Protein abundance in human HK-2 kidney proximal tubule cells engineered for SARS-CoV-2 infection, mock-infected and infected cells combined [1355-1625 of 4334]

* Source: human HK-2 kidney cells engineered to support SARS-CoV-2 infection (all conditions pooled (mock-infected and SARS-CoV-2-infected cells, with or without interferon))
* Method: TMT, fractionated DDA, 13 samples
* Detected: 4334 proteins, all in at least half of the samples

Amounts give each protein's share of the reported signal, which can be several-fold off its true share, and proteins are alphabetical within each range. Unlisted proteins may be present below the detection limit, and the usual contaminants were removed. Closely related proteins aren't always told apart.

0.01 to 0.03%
ATP-binding cassette sub-family F member 3 (ABCF3) [Q9NUQ8]; Complex I assembly factor ACAD9, mitochondrial (ACAD9) [Q9H845]; Golgi resident protein GCP60 (ACBD3) [Q9H3P7]; Adenosine kinase (ADK) [P55263]; Activity-dependent neuroprotector homeobox protein (ADNP) [Q9H2P0]; Adenylosuccinate lyase (ADSL) [P30566]; Afadin (AFDN) [P55196]; Alkyldihydroxyacetonephosphate synthase, peroxisomal (AGPS) [O00116]; GTP:AMP phosphotransferase AK3, mitochondrial (AK3) [Q9UIJ7]; Aldo-keto reductase family 1 member A1 (AKR1A1) [P14550]; Aflatoxin B1 aldehyde reductase member 2 (AKR7A2) [O43488]; 4-trimethylaminobutyraldehyde dehydrogenase (ALDH9A1) [P49189]; Ankyrin repeat and LEM domain-containing protein 2 (ANKLE2) [Q86XL3]; AP-2 complex subunit mu (AP2M1) [Q96CW1]; Amyloid beta precursor like protein 2 (APLP2) [Q06481]; Adipocyte plasma membrane-associated protein (APMAP) [Q9HDC9]; ADP-ribosylation factor GTPase-activating protein 1 (ARFGAP1) [Q8N6T3]; Arfaptin-1 (ARFIP1) [P53367]; Arginine and glutamate-rich protein 1 (ARGLU1) [Q9NWB6]; Rho GTPase-activating protein 17 (ARHGAP17) [Q68EM7]; Rho GTPase-activating protein 29 (ARHGAP29) [Q52LW3]; AT-rich interactive domain-containing protein 1A (ARID1A) [O14497]; Ubiquitin-like-conjugating enzyme ATG3 (ATG3) [Q9NT62]; ATPase inhibitor, mitochondrial (ATP5IF1) [Q9UII2]; ATP synthase peripheral stalk subunit F6, mitochondrial (ATP5PF) [P18859]; V-type proton ATPase catalytic subunit A (ATP6V1A) [P38606].
Large proline-rich protein BAG6 (BAG6) [P46379]; B-cell lymphoma/leukemia 10 (BCL10) [O95999]; Protein bicaudal D homolog 2 (BICD2) [Q8TD16]; Myc box-dependent-interacting protein 1 (BIN1) [O00499]; Bleomycin hydrolase (BLMH) [Q13867]; Biorientation of chromosomes in cell division protein 1-like 1 (BOD1L1) [Q8NFC6]; Golgi-resident adenosine 3',5'-bisphosphate 3'-phosphatase (BPNT2) [Q9NX62]; Ribosome biogenesis protein BRX1 homolog (BRIX1) [Q8TDN6]; UPF0415 protein C7orf25 (C7orf25) [Q9BPX7]; Calcium-binding protein 39 (CAB39) [Q9Y376]; Calpain-1 catalytic subunit (CAPN1) [P07384]; Calpain small subunit 1 (CAPNS1) [P04632]; F-actin-uncapping protein LRRC16A (CARMIL1) [Q5VZK9]; Cysteine--tRNA ligase, cytoplasmic (CARS1) [P49589]; Coiled-coil domain-containing protein 50 (CCDC50) [Q8IVM0]; Coiled-coil domain-containing protein 6 (CCDC6) [Q16204]; Tumor necrosis factor receptor superfamily member 5 (CD40) [P25942]; Serine/threonine-protein kinase MRCK beta (CDC42BPB) [Q9Y5S2]; Cyclin-dependent kinase 12 (CDK12) [Q9NYV4]; Cyclin-dependent kinase 4 (CDK4) [P11802]; Charged multivesicular body protein 2a (CHMP2A) [O43633]; CDGSH iron-sulfur domain-containing protein 1 (CISD1) [Q9NZ45]; CCR4-NOT transcription complex subunit 1 (CNOT1) [A5YKK6]; COP9 signalosome complex subunit 6 (COPS6) [Q7L5N1]; Cytochrome c oxidase copper chaperone (COX17) [Q14061]; Carboxypeptidase D (CPD) [O75976].
Copine-3 (CPNE3) [O75131]; Cleavage stimulation factor subunit 2 (CSTF2/CSTF2T) [P33240]; Transcriptional repressor CTCF (CTCF) [P49711]; Beta-catenin-like protein 1 (CTNNBL1) [Q8WYA6]; CYFIP-related Rac1 interactor B (CYRIB) [Q9NUQ9]; Dynactin subunit 4 (DCTN4) [Q9UJW0]; DCN1-like protein 1 (DCUN1D1) [Q96GG9]; Putative hydrolase DDAH2 (DDAH2) [O95865]; DNA damage-binding protein 1 (DDB1) [Q16531]; D-dopachrome decarboxylase (DDT/DDTL) [P30046]; Probable ATP-dependent RNA helicase DDX27 (DDX27) [Q96GQ7]; 2,4-dienoyl-CoA reductase [(3E)-enoyl-CoA-producing], mitochondrial (DECR1) [Q16698]; Density-regulated protein (DENR) [O43583]; Delta(24)-sterol reductase (DHCR24) [Q15392]; ATP-dependent DNA/RNA helicase DHX36 (DHX36) [Q9H2U1]; Diablo IAP-binding mitochondrial protein (DIABLO) [Q9NR28]; Disks large homolog 1 (DLG1) [Q12959]; DnaJ homolog subfamily C member 10 (DNAJC10) [Q8IXB1]; Mitochondrial import inner membrane translocase subunit TIM14 (DNAJC19) [Q96DA6]; Dynamin-1 (DNM1) [Q05193]; Dedicator of cytokinesis protein 7 (DOCK7) [Q96N67]; Dihydropyrimidinase-related protein 3 (DPYSL3) [Q14195]; Delta(3,5)-Delta(2,4)-dienoyl-CoA isomerase, mitochondrial (ECH1) [Q13011]; Enhancer of mRNA-decapping protein 4 (EDC4) [Q6P2E9]; EH domain-containing protein 1 (EHD1) [Q9H4M9]; Eukaryotic translation initiation factor 1 (EIF1) [P41567].
Eukaryotic translation initiation factor 3 subunit F (EIF3F) [O00303]; Eukaryotic translation initiation factor 3 subunit K (EIF3K) [Q9UBQ5]; Eukaryotic translation initiation factor 3 subunit M (EIF3M) [Q7L2H7]; ELKS/Rab6-interacting/CAST family member 1 (ERC1) [Q8IUD2]; Extended synaptotagmin-2 (ESYT2) [A0FGR8]; Exosome complex component 10 (EXOSC10) [Q01780]; FAS-associated factor 2 (FAF2) [Q96CS3]; Protein FAM98B (FAM98B) [Q52LJ0]; Phenylalanine--tRNA ligase beta subunit (FARSB) [Q9NSD9]; Four and a half LIM domains protein 3 (FHL3) [Q13643]; Pre-mRNA 3'-end-processing factor FIP1 (FIP1L1) [Q6UN15]; Peptidyl-prolyl cis-trans isomerase FKBP2 (FKBP2) [P26885]; Fragile X messenger ribonucleoprotein 1 (FMR1) [Q06787]; Ketosamine-3-kinase (FN3KRP) [Q9HA64]; Fibronectin type III domain-containing protein 3B (FNDC3B) [Q53EP0]; Ferritin light chain (FTL) [P02792]; UDP-glucose 4-epimerase (GALE) [Q14376]; Transcriptional repressor p66-alpha (GATAD2A) [Q86YP4]; Guanylate-binding protein 1 (GBP1) [P32455]; Glutathione hydrolase 1 proenzyme (GGT1/GGT3P) [P19440]; DNA replication complex GINS protein PSF3 (GINS3) [Q9BRX5]; PDZ domain-containing protein GIPC1 (GIPC1) [O14908]; Guanine nucleotide-binding protein G(I)/G(S)/G(O) subunit gamma-12 (GNG12) [Q9UBI6]; Golgin subfamily A member 2 (GOLGA2) [Q08379]; Golgi integral membrane protein 4 (GOLIM4) [O00461]; COP9 signalosome complex subunit 1 (GPS1) [Q13098].
GRIP1-associated protein 1 (GRIPAP1) [Q4V328]; Histone H2B type 2-E (H2BC21/H2BC3/H2BC17/…) [Q16778]; HBS1-like protein (HBS1L) [Q9Y450]; Hepatoma-derived growth factor-related protein 2 (HDGFL2) [Q7Z4V5]; Helicase-like transcription factor (HLTF) [Q14527]; Heme oxygenase 2 (HMOX2) [P30519]; Hydroxysteroid dehydrogenase-like protein 2 (HSDL2) [Q6YN16]; Heat shock 70 kDa protein 14 (HSPA14) [Q0VDF9]; Heat shock protein beta-8 (HSPB8) [Q9UJY1]; Insulin-degrading enzyme (IDE) [P14735]; Isocitrate dehydrogenase [NAD] subunit beta, mitochondrial (IDH3B) [O43837]; Importin-4 (IPO4) [Q8TEX9]; Inositol-3-phosphate synthase 1 (ISYNA1) [Q9NPH2]; Inosine triphosphate pyrophosphatase (ITPA) [Q9BY32]; Tyrosine-protein kinase JAK1 (JAK1) [P23458]; Kinesin-like protein KIF2C (KIF2C) [Q99661]; Kinesin-like protein KIFC1 (KIFC1) [Q9BW19]; Lysosome-associated membrane glycoprotein 1 (LAMP1) [P11279]; LEM domain-containing protein 2 (LEMD2) [Q8NC56]; Leucine-rich repeat-containing protein 40 (LRRC40) [Q9H9A6]; U6 snRNA-associated Sm-like protein LSm2 (LSM2) [Q9Y333]; Dual specificity mitogen-activated protein kinase kinase 3 (MAP2K3) [P46734]; MAP7 domain-containing protein 3 (MAP7D3) [Q8IWC1]; Myc-associated zinc finger protein (MAZ) [P56270]; Mediator of DNA damage checkpoint protein 1 (MDC1) [Q14676]; NAD-dependent malic enzyme, mitochondrial (ME2) [P23368].
LRP chaperone MESD (MESD) [Q14696]; Microfibrillar-associated protein 1 (MFAP1) [P55081]; Methylated-DNA--protein-cysteine methyltransferase (MGMT) [P16455]; Protein MIX23 (MIX23) [Q4VC31]; Large ribosomal subunit protein uL13m (MRPL13) [Q9BYD1]; Large ribosomal subunit protein mL62 (MRPL58) [Q14197]; Small ribosomal subunit protein mS22 (MRPS22) [P82650]; Metastasis-associated protein MTA1 (MTA1) [Q13330]; Myelin expression factor 2 (MYEF2) [Q9P2K5]; MYG1 exonuclease (MYG1) [Q9HB07]; Unconventional myosin-Ie (MYO1E) [Q12965]; Condensin complex subunit 3 (NCAPG) [Q9BPX3]; Neutral cholesterol ester hydrolase 1 (NCEH1) [Q6PIU2]; SH2/SH3 adapter protein NCK1 (NCK1) [P16333]; Neudesin (NENF) [Q9UMX5]; MKI67 FHA domain-interacting nucleolar phosphoprotein (NIFK) [Q9BYG3]; GTPase NRas (NRAS) [P01111]; Sterol-4-alpha-carboxylate 3-dehydrogenase, decarboxylating (NSDHL) [Q15738]; Nucleobindin-2 (NUCB2) [P80303]; NudC domain-containing protein 1 (NUDCD1) [Q96RS6]; Nuclear pore complex protein Nup50 (NUP50) [Q9UKX7]; UDP-N-acetylglucosamine--peptide N-acetylglucosaminyltransferase 110 kDa subunit (OGT) [O15294]; Oxysterol-binding protein 1 (OSBP) [P22059]; Prolyl 3-hydroxylase 1 (P3H1) [Q32P28]; Poly(A) polymerase alpha (PAPOLA) [P51003]; Bifunctional 3'-phosphoadenosine 5'-phosphosulfate synthase 1 (PAPSS1) [O43252].
Partitioning defective 3 homolog (PARD3) [Q8TEW0]; Pyridoxal-dependent decarboxylase domain-containing protein 1 (PDXDC1) [Q6P996]; Retrotransposon-derived protein PEG10 (PEG10) [Q86TG7]; Pescadillo homolog (PES1) [O00541]; Peroxisomal biogenesis factor 19 (PEX19) [P40855]; Prefoldin subunit 4 (PFDN4) [Q9NQP4]; ATP-dependent 6-phosphofructokinase, muscle type (PFKM) [P08237]; Phosphopentomutase (PGM2) [Q96G03]; Pleckstrin homology-like domain family B member 1 (PHLDB1) [Q86UU1]; Peptidyl-prolyl cis-trans isomerase NIMA-interacting 1 (PIN1) [Q13526]; Phosphatidylinositol 5-phosphate 4-kinase type-2 alpha (PIP4K2A) [P48426]; Phosphatidylinositol 5-phosphate 4-kinase type-2 gamma (PIP4K2C) [Q8TBX8]; Phosphatidylinositol transfer protein beta isoform (PITPNB) [P48739]; Pleckstrin homology domain-containing family A member 5 (PLEKHA5) [Q9HAU0]; GDP-fucose protein O-fucosyltransferase 1 (POFUT1) [Q9H488]; Protein O-glucosyltransferase 2 (POGLUT2) [Q6UW63]; Polymerase delta-interacting protein 3 (POLDIP3) [Q9BY77]; DNA-directed RNA polymerases I and III subunit RPAC1 (POLR1C) [O15160]; DNA-directed RNA polymerase II subunit RPB2 (POLR2B) [P30876]; NADPH--cytochrome P450 reductase (POR) [P16435]; Amidophosphoribosyltransferase (PPAT) [Q06203]; Peptidyl-prolyl cis-trans isomerase H (PPIH) [O43447]; Peptidyl-prolyl cis-trans isomerase-like 1 (PPIL1) [Q9Y3C6]; Peptidyl-prolyl cis-trans isomerase-like 4 (PPIL4) [Q8WUA2]; Protein phosphatase methylesterase 1 (PPME1) [Q9Y570]; Serine/threonine-protein phosphatase 1 regulatory subunit 10 (PPP1R10) [Q96QC0].
Nuclear inhibitor of protein phosphatase 1 (PPP1R8) [Q12972]; Serine/threonine-protein phosphatase 2A 55 kDa regulatory subunit B alpha isoform (PPP2R2A) [P63151]; Serine/threonine-protein phosphatase 2A 56 kDa regulatory subunit delta isoform (PPP2R5D) [Q14738]; Serine/threonine-protein phosphatase 4 regulatory subunit 2 (PPP4R2) [Q9NY27]; Palmitoyl-protein thioesterase 1 (PPT1) [P50897]; 5'-AMP-activated protein kinase catalytic subunit alpha-1 (PRKAA1) [Q13131]; Protein PRRC1 (PRRC1) [Q96M27]; Proteasome inhibitor PI31 subunit (PSMF1) [Q92530]; Prostaglandin F2 receptor negative regulator (PTGFRN) [Q9P2B2]; Ras-related protein Rab-11B (RAB11B/RAB11A) [Q15907]; Ras-related protein Rab-13 (RAB13) [P51153]; Ras-related protein Rab-21 (RAB21) [Q9UL25]; Ras-related protein Rab-35 (RAB35) [Q15286]; Rab3 GTPase-activating protein catalytic subunit (RAB3GAP1) [Q15042]; Rab3 GTPase-activating protein non-catalytic subunit (RAB3GAP2) [Q9H2M9]; Splicing factor 45 (RBM17) [Q96I25]; Pre-mRNA-splicing factor RBM22 (RBM22) [Q9NW64]; RNA-binding protein 26 (RBM26) [Q5T8P6]; RNA-binding protein 28 (RBM28) [Q9NW13]; RNA-binding protein 3 (RBM3) [P98179]; Oligoribonuclease, mitochondrial (REXO2) [Q9Y3B8]; Replication factor C subunit 2 (RFC2) [P35250]; Receptor-interacting serine/threonine-protein kinase 2 (RIPK2) [O43353]; E3 ubiquitin-protein ligase RNF114 (RNF114) [Q9Y508]; RNA-binding protein with serine-rich domain 1 (RNPS1) [Q15287]; Small ribosomal subunit protein eS26 (RPS26/RPS26P11) [P62854].
Small ribosomal subunit protein eS28 (RPS28) [P62857]; Ribosomal RNA processing protein 1 homolog B (RRP1B) [Q14684]; Reticulon-4 (RTN4) [Q9NQC3]; Protein S100-A6 (S100A6) [P06703]; SAP30-binding protein (SAP30BP) [Q9UHR5]; Small COPII coat GTPase SAR1A (SAR1A) [Q9NR31]; SR-related and CTD-associated factor 8 (SCAF8) [Q9UPN6]; 45 kDa calcium-binding protein (SDF4) [Q9BRK5]; Protein SEC13 homolog (SEC13) [P55735]; Protein transport protein Sec24C (SEC24C) [P53992]; Translocation protein SEC63 homolog (SEC63) [Q9UGP8]; Selenide, water dikinase 1 (SEPHS1) [P49903]; Septin-8 (SEPTIN8) [Q92599]; Serpin B6 (SERPINB6) [P35237]; Plasminogen activator inhibitor 1 (SERPINE1) [P05121]; Tyrosine-protein phosphatase non-receptor type substrate 1 (SIRPA/SIRPB1) [P78324]; ADP/ATP translocase 3 (SLC25A6) [P12236]; Schlafen family member 5 (SLFN5) [Q08AF3]; Small acidic protein (SMAP) [O00193]; U5 small nuclear ribonucleoprotein 40 kDa protein (SNRNP40) [Q96DI7]; U2 small nuclear ribonucleoprotein B'' (SNRPB2) [P08579]; Spartin (SPART) [Q8N0X7]; Signal peptidase complex subunit 2 (SPCS2) [Q15005]; Dolichyl-diphosphooligosaccharide--protein glycosyltransferase subunit STT3B (STT3B) [Q8TCJ2]; Syntaxin-7 (STX7) [O15400]; Sulfotransferase 1A1 (SULT1A1/SULT1A2/SULT1A4/…) [P50225].
Inactive C-alpha-formylglycine-generating enzyme 2 (SUMF2) [Q8NBJ7]; Transforming acidic coiled-coil-containing protein 3 (TACC3) [Q9Y6A5]; TATA-binding protein-associated factor 2N (TAF15) [Q92804]; Ribosome quality control complex subunit TCF25 (TCF25) [Q9BQ70]; THO complex subunit 2 (THOC2) [Q8NI27]; Nucleolysin TIAR (TIAL1) [Q01085]; Mitochondrial import inner membrane translocase subunit Tim9 (TIMM9) [Q9Y5J7]; Translation machinery-associated protein 7 (TMA7/TMA7B) [Q9Y2S6]; Transmembrane protein 263 (TMEM263) [Q8WUH6]; Protein disulfide-isomerase TMX3 (TMX3) [Q96JJ7]; Tumor necrosis factor alpha-induced protein 2 (TNFAIP2) [Q03169]; Mitochondrial import receptor subunit TOM34 (TOMM34) [Q15785]; Tumor protein D52 (TPD52) [P55327]; Tripeptidyl-peptidase 2 (TPP2) [P29144]; Heat shock protein 75 kDa, mitochondrial (TRAP1) [Q12931]; Translin-associated protein X (TSNAX) [Q99598]; Tubulin--tyrosine ligase-like protein 12 (TTLL12) [Q14166]; Tubulin beta-2B chain (TUBB2B) [Q9BVA1]; Twinfilin-1 (TWF1) [Q12792]; UDP-N-acetylhexosamine pyrophosphorylase (UAP1) [Q16222]; Ubiquitin-conjugating enzyme E2 D2 (UBE2D2/UBE2D3) [P62837]; Ubiquitin-like protein 4A (UBL4A) [P11441]; UBX domain-containing protein 1 (UBXN1) [Q04323]; UBX domain-containing protein 7 (UBXN7) [O94888]; E3 ubiquitin-protein ligase UHRF1 (UHRF1) [Q96T88]; Uroporphyrinogen decarboxylase (UROD) [P06132].
Ubiquitin carboxyl-terminal hydrolase 9X (USP9X) [Q93008]; Very low-density lipoprotein receptor (VLDLR) [P98155]; WD repeat and HMG-box DNA-binding protein 1 (WDHD1) [O75717]; WD repeat-containing protein 43 (WDR43) [Q15061]; Tyrosine-protein kinase Yes (YES1) [P07947]; YTH domain-containing family protein 1 (YTHDF1) [Q9BYJ9]; YTH domain-containing family protein 3 (YTHDF3) [Q7Z739]; Zinc finger CCCH domain-containing protein 18 (ZC3H18) [Q86VM9]; Zinc finger CCCH domain-containing protein 4 (ZC3H4) [Q9UPT8]; BUB3-interacting and GLEBS motif-containing protein ZNF207 (ZNF207) [O43670]; Cytoplasmic 60S subunit biogenesis factor ZNF622 (ZNF622) [Q969S3].